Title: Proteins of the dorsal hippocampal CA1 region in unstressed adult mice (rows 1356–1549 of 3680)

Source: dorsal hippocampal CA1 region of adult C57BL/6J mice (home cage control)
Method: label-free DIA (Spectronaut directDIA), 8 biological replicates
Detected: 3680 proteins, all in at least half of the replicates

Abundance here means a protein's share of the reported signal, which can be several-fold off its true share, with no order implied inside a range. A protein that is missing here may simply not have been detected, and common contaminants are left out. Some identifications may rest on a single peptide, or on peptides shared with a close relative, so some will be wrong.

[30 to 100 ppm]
Actin-binding LIM protein 2 (Ablim2); Costars family protein ABRACL (Abracl); Arf-GAP with coiled-coil, ANK repeat and PH domain-containing protein 2 (Acap2); Acyl-coenzyme A thioesterase 11 (Acot11); Acyl-coenzyme A thioesterase 9, mitochondrial (Acot9); Actin-related protein 10 (Actr10); Delta-1-pyrroline-5-carboxylate dehydrogenase, mitochondrial (Aldh4a1); Annexin A11 (Anxa11).
AP-1 complex subunit mu-1 (Ap1m1); AP-3 complex subunit sigma-1 (Ap3s1); Amyloid beta precursor like protein 1 (Aplp1); Coatomer subunit delta (Arcn1); ADP-ribosylation factor 4 (Arf4); Arpin (Arpin); Astrotactin-1 (Astn1); Outer mitochondrial transmembrane helix translocase (Atad1).
ATPase family AAA domain-containing protein 3A (Atad3a); ATP synthase peripheral stalk subunit F6, mitochondrial (Atp5pf); Large proline-rich protein BAG6 (Bag6); UPF0696 protein C11orf68 homolog (Bles03); Biliverdin reductase A (Blvra); Serine/threonine-protein kinase B-raf (Braf); Mitotic checkpoint protein BUB3 (Bub3); Voltage-dependent R-type calcium channel subunit alpha-1E (Cacna1e).
Voltage-dependent L-type calcium channel subunit beta-1 (Cacnb1); Calretinin (Calb2); Calcium/calmodulin-dependent protein kinase type IV (Camk4); Peripheral plasma membrane protein CASK (Cask); Cell cycle and apoptosis regulator protein 2 (Ccar2); Centriole, cilia and spindle-associated protein (Ccsap); CD82 antigen (Cd82); CD9 antigen (Cd9).
Phosphatidate cytidylyltransferase 2 (Cds2); MICOS complex subunit Mic25 (Chchd6); Cytochrome c oxidase assembly factor 3 homolog, mitochondrial (Coa3); Bifunctional coenzyme A synthase (Coasy); Coatomer subunit beta' (Copb2); Coronin-7 (Coro7); Copine-4 (Cpne4); Cysteine-rich protein 2 (Crip2).
Lambda-crystallin homolog (Cryl1); CYFIP-related Rac1 interactor A (Cyria); Dynactin subunit 5 (Dctn5); Protein DEK (Dek); Diacylglycerol kinase beta (Dgkb); Disks large homolog 1 (Dlg1); Disks large-associated protein 3 (Dlgap3); Disks large-associated protein 4 (Dlgap4).
Inactive dipeptidyl peptidase 10 (Dpp10); Ethylmalonyl-CoA decarboxylase (Echdc1); Enoyl-CoA delta isomerase 1, mitochondrial (Eci1); Protein EFR3 homolog B (Efr3b); EH domain-containing protein 1 (Ehd1); EH domain-containing protein 4 (Ehd4); Eukaryotic translation initiation factor 2A (Eif2a); Eukaryotic translation initiation factor 3 subunit A (Eif3a).
Eukaryotic translation initiation factor 3 subunit B (Eif3b); Eukaryotic initiation factor 4A-I (Eif4a1); Eukaryotic translation initiation factor 4 gamma 2 (Eif4g2); EARP and GARP complex-interacting protein 1 (Eipr1); Protein phosphatase 1 regulatory subunit 29 (Elfn2); Echinoderm microtubule-associated protein-like 2 (Eml2); Glycerophosphocholine cholinephosphodiesterase ENPP6 (Enpp6); Ectonucleoside triphosphate diphosphohydrolase 2 (Entpd2).
Epoxide hydrolase 1 (Ephx1); RNA-binding protein EWS (Ewsr1); Exocyst complex component 7 (Exoc7); Nuclease EXOG, mitochondrial (Exog); FERM, ARHGEF and pleckstrin domain-containing protein 1 (Farp1); Ketosamine-3-kinase (Fn3krp); Gamma-aminobutyric acid receptor-associated protein-like 2 (Gabarapl2); Gamma-aminobutyric acid receptor subunit alpha-5 (Gabra5).
Cyclin-G-associated kinase (Gak); Gamma-glutamylcyclotransferase (Ggct); Guanine nucleotide-binding protein-like 1 (Gnl1); Golgi reassembly-stacking protein 2 (Gorasp2); G-protein coupled receptor family C group 5 member B (Gprc5b); Glutathione peroxidase 1 (Gpx1); Glutamate receptor 3 (Gria3); Beta-adrenergic receptor kinase 1 (Grk2).
Metabotropic glutamate receptor 3 (Grm3); Glutathione synthetase (Gss); Guanylate cyclase soluble subunit beta-1 (Gucy1b1); Hepatoma-derived growth factor (Hdgf); Heme-binding protein 1 (Hebp1); 3-hydroxyisobutyryl-CoA hydrolase, mitochondrial (Hibch); Hydroxymethylglutaryl-CoA synthase, cytoplasmic (Hmgcs1); Heme oxygenase 2 (Hmox2).
Histamine N-methyltransferase (Hnmt); Hippocalcin-like protein 1 (Hpcal1); Heat shock factor-binding protein 1 (Hsbp1); Hyccin 2 (Hycc2); Isoleucine--tRNA ligase, cytoplasmic (Iars1); Protein IMPACT (Impact); Inosine-5'-monophosphate dehydrogenase 2 (Impdh2); Importin-5 (Ipo5).
IQ motif and SEC7 domain-containing protein 2 (Iqsec2); Inositol 1,4,5-trisphosphate-gated calcium channel ITPR1 (Itpr1); Kalirin (Kalrn); Lysine--tRNA ligase (Kars1); A-type voltage-gated potassium channel KCND2 (Kcnd2); Kinesin-1 heavy chain (Kif5b); Lethal(2) giant larvae protein homolog 1 (Llgl1); Leucine-rich repeat-containing protein 7 (Lrrc7).
Acyl-protein thioesterase 1 (Lypla1); Microtubule-actin cross-linking factor 1, isoforms 1/2/3/4 (Macf1); Methylcrotonoyl-CoA carboxylase beta chain, mitochondrial (Mccc2); Enoyl-[acyl-carrier-protein] reductase, mitochondrial (Mecr); Moesin (Msn); Protein LYRIC (Mtdh); NADH-ubiquinone oxidoreductase chain 4 (Mtnd4); Myosin light polypeptide 6 (Myl6).
Unconventional myosin-XVIIIa (Myo18a); NEDD8-activating enzyme E1 regulatory subunit (Nae1); N-acetyl-D-glucosamine kinase (Nagk); Nucleosome assembly protein 1-like 4 (Nap1l4); NADH dehydrogenase [ubiquinone] 1 alpha subcomplex subunit 3 (Ndufa3); N-terminal EF-hand calcium-binding protein 2 (Necab2); Glycylpeptide N-tetradecanoyltransferase 1 (Nmt1); OCIA domain-containing protein 2 (Ociad2).
Optic atrophy 3 protein homolog (Opa3); Serine/threonine-protein kinase PAK 2 (Pak2); Programmed cell death protein 10 (Pdcd10); Phosphoribosylformylglycinamidine synthase (Pfas); Prefoldin subunit 2 (Pfdn2); Membrane-associated progesterone receptor component 2 (Pgrmc2); Phosphatidylinositol transfer protein alpha isoform (Pitpna); Plexin-A1 (Plxna1).
Protein phosphatase 1A (Ppm1a); Guanine nucleotide-exchange factor SEC12 (Preb); Protein kinase C alpha type (Prkca); Pre-mRNA-processing-splicing factor 8 (Prpf8); Proline-rich transmembrane protein 2 (Prrt2); Proline-rich transmembrane protein 3 (Prrt3); PH and SEC7 domain-containing protein 1 (Psd); 26S proteasome non-ATPase regulatory subunit 3 (Psmd3).
26S proteasome non-ATPase regulatory subunit 5 (Psmd5); 26S proteasome non-ATPase regulatory subunit 6 (Psmd6); Tyrosine-protein phosphatase non-receptor type 9 (Ptpn9); Ras-related protein Rab-5C (Rab5c); Ran GTPase-activating protein 1 (Rangap1); Ras-related protein Rap-1b (Rap1b); Calcipressin-1 (Rcan1); RIMS-binding protein 2 (Rimbp2).
E3 ubiquitin-protein ligase RNF14 (Rnf14); Large ribosomal subunit protein eL33 (Rpl35a); Dolichyl-diphosphooligosaccharide--protein glycosyltransferase subunit 2 (Rpn2); Small ribosomal subunit protein eS21 (Rps21); Small ribosomal subunit protein eS7 (Rps7); RNA transcription, translation and transport factor protein (RTRAF); RuvB-like 1 (Ruvbl1); Protein S100-B (S100b).
SEC14-like protein 2 (Sec14l2); Protein transport protein Sec31A (Sec31a); Septin-4 (Septin4); Leukocyte elastase inhibitor A (Serpinb1a); Serpin B6 (Serpinb6); Seizure 6-like protein 2 (Sez6l2); Splicing factor 3B subunit 1 (Sf3b1); Small glutamine-rich tetratricopeptide repeat-containing protein beta (Sgtb).
Endophilin-A1 (Sh3gl2); Mitochondrial adenyl nucleotide antiporter SLC25A25 (Slc25a25); Long-chain fatty acid transport protein 4 (Slc27a4); Probable proton-coupled zinc antiporter SLC30A3 (Slc30a3); Sodium-driven chloride bicarbonate exchanger (Slc4a10); Stromal membrane-associated protein 2 (Smap2); Spermine synthase (Sms); U1 small nuclear ribonucleoprotein 70 kDa (Snrnp70).
NHP2-like protein 1 (Snu13); Sorting nexin-1 (Snx1); Sorting nexin-2 (Snx2); Sorbitol dehydrogenase (Sord); Spectrin beta chain, erythrocytic (Sptb); Striatin-4 (Strn4); Sulfotransferase 4A1 (Sult4a1); Surfeit locus protein 4 (Surf4).
TBC1 domain family member 10B (Tbc1d10b); T-complex protein 11-like protein 1 (Tcp11l1); Mitochondrial import inner membrane translocase subunit Tim29 (Timm29); Mitochondrial import receptor subunit TOM40 homolog (Tomm40); Tripeptidyl-peptidase 1 (Tpp1); Tumor protein p63-regulated gene 1-like protein (Tprg1l); Trafficking protein particle complex subunit 4 (Trappc4); Tubulin alpha chain-like 3 (Tubal3).
Ubiquitin-conjugating enzyme E2 L3 (Ube2l3); Ubiquilin-2 (Ubqln2); Prefoldin subunit 3 (Vbp1); Deubiquitinating protein VCPIP1 (Vcpip1); Vacuolar protein sorting-associated protein 26A (Vps26a); Vacuolar protein sorting-associated protein 45 (Vps45); Vacuolar protein sorting-associated protein 4A (Vps4a); von Willebrand factor A domain-containing protein 5A (Vwa5a).
Exportin-1 (Xpo1); Exportin-7 (Xpo7).